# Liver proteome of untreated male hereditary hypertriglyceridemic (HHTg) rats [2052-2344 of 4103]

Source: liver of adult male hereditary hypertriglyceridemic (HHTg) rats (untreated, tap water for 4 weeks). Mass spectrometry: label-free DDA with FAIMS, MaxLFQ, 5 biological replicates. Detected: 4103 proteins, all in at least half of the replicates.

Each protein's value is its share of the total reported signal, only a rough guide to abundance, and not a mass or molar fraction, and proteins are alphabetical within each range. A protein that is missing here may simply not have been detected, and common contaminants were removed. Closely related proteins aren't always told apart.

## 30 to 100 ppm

* A0A0G2JWD6
* Aifm2
* Arl3
* Ccar1
* Cpsf6
* Eea1
* Eftud2
* Eml2
* Etnk2
* G3bp2
* Ifih1
* Mrpl4
* Nbas
* Nop56
* Pgm2
* Pin4
* Preb
* Ptpn23
* Sf3b1
* Slc22a7
* Tjp1
* Trim28
* Yars2

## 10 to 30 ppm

* A0A0G2JTN4
* A0A0G2K290
* Acsf3
* Actl6a
* Adgrl2
* Adprs
* Afdn
* Agk
* Ago1
* Ankrd17
* Ap2a1
* Ap3d1
* Apoc1
* Arfgef2
* Arfip1
* Arhgap1
* Arhgef1
* Asah1
* Atad1
* Atg5
* Atp6v1c1
* Atp6v1g1
* Aup1
* Azgp1
* Bag5
* Baz1b
* Bco2
* Bcs1l
* Brat1
* C2cd2l
* Carm1
* Cavin2
* Cbx1
* Ccar2
* Ccdc51
* Cd1d
* Cd302
* Cdc37
* Cdv3
* Cemip2
* Cenpv
* Ces1e
* Cfi
* Chmp4bl1
* Clk3
* Clmn
* Clptm1
* Cnbp
* Cnot1
* Cobll1
* Commd2
* Commd5
* Comtd1
* Copz2
* Coq10b
* Cpn2
* Crat
* Crk
* Ctbs
* Cttn
* Cyp2t1
* Cyp4f6
* Dazap1
* Dcaf11
* Dcps
* Dctn1
* Ddx17
* Dhrs3
* Dhrs7b
* Dkc1
* Dlg1
* Drg2
* Dtd2
* Ece1
* Echdc1
* Ecpas
* Edf1
* Emc7
* Epb41
* Epm2a
* Erap1
* Ero1b
* Etfrf1
* Etnppl
* F10
* F9
* Fads2
* Fam114a2
* Fam241b
* Fcgr2
* Fcho2
* G6pdx
* Gak
* Galns
* Galnt2
* Gatd1
* Glg1
* Gnai3
* Golga5
* Golph3
* Gps1
* Gripap1
* Gusb
* Gyg1
* Habp2
* Herpud1
* Hexb
* Hint3
* Hnrnpul2
* Hs1bp3
* Hspb1
* Hspbp1
* Ipo4
* Itga1
* Kif27
* Kpna3
* Larp1
* Lclat1
* Lima1
* Lin7a
* Lman2l
* Lmo7
* Lpgat1
* Lrat
* Lrba
* Lsm3
* Lsm4
* Man1a1
* Man2b2
* Map2k1
* Map2k4
* Mapk1
* Mapk14
* Mapk9
* Mavs
* Mcat
* Mesd
* Metap2
* Mettl9
* Mfn2
* Mrpl38
* Mrpl49
* Mrpl50
* Mrps22
* Mrps27
* Msi2
* Mtor
* Mtpap
* Mtus1
* Myo18a
* Mypn
* Naa11
* Nagk
* Napg
* Nedd4
* Nmnat3
* Nomo1
* Nudt19
* Nudt21
* Numb
* Nup62
* Ogn
* Os9
* Oxr1
* Pals2
* Parl
* Parp3
* Pdcd4
* Pex6
* Pf4
* Pfdn1
* Pgpep1
* Pitrm1
* Plgrkt
* Plin2
* Pnpt1
* Ppat
* Ppp1cc
* Ppp1r7
* Ppp2r2a
* Ppt1
* Prep
* Prkca
* Prpf31
* Psph
* Pstpip2
* Rab3ip
* Rab5a
* Raly
* Rangap1
* Rbm14
* Rbm39
* Rdh10
* Rer1
* Rhot1
* Rictor
* Rnps1
* Rprd1b
* Rtn4ip1
* Sarnp
* Scfd2
* Sco1
* Sec23b
* Sec23ip
* Septin9
* Serpinb9
* Serpind1
* Serpinf1
* Sf3a1
* Sil1
* Skic3
* Slc25a32
* Slco1b2
* Slirp
* Smarcd2
* Snrnp200
* Snrpb2
* Snx27
* Spag9
* Spta1
* Srsf10
* Srsf2
* Ssb
* Stab1
* Stam
* Stom
* Strap
* Strn
* Stx12
* Tango2
* Taok3
* Tbc1d15
* Tcirg1
* Thrap3
* Timm10
* Timm17b
* Tjp2
* Tln2
* Tmed4
* Tmem214
* Tmem30a
* Tmtc3
* Tpd52
* Tpk1
* Tppp
* Tprg1l
* Trappc3
* Trmt112
* Tsnax
* Ttc39c
* Ttgn1
* Ttyh2
* Tubb1
* Txndc12
* U2af1
* Ubfd1
* Ubr2
* Ubxn4
* Ugt1a7
* Usp15
* Usp7
* Usp9x
* Vac14
* Vamp8
* Vill
* Vti1a
* Vwa8
* Washc4
* Yif1a
* Zcchc8